== CDC42EP1 (Cdc42 effector protein 1) in Bos taurus ==

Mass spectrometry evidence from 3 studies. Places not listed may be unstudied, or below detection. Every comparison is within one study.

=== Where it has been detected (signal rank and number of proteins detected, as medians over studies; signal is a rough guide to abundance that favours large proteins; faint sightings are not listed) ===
testis | rank 2200 of 4400 (1 study)
MDBK cells | rank 2000 of 3100 (1 study)
MDBK cells (Bos taurus with Caprine alphaherpesvirus 1) | rank 2100 of 3100 (1 study)
granulosa cells | rank 2500 of 4100 (1 study)